## UDP-glycosyltransferase 76C4 (UGT76C4), Arabidopsis thaliana

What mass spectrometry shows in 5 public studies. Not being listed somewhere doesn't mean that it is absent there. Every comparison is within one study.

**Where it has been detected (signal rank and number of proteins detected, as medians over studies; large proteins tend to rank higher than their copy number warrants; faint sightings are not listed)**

  root — #3000 of 7600 (3 studies, 2800 to 3100)
  seedling — #3100 of 6100 (1 study)

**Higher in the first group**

  nitrogen starvation vs control with nitrogen [Arabidopsis thaliana Col-0 plants]: 4.1-fold (n=4)
  nitrogen starvation vs control with nitrogen, in atg5 knockout [Arabidopsis thaliana plants]: 4.5-fold (n=4)
  nitrogen starvation vs control with nitrogen, in atg8 nine-gene mutant [Arabidopsis thaliana plants]: 3-fold (n=4)